Title: pulmonary surfactant-associated protein B isoform X1 (SFTPB), Sus scrofa

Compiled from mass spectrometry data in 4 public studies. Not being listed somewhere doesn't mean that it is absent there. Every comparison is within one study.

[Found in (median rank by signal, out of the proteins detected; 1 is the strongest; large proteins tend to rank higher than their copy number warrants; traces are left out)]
lung [rank 220 of 4200 (2 studies, 62 to 380)]
lung [rank 350 of 4600 (1 study)]
lung upper lobe [rank 660 of 2900 (1 study)]
lung lower lobe [rank 750 of 3200 (1 study)]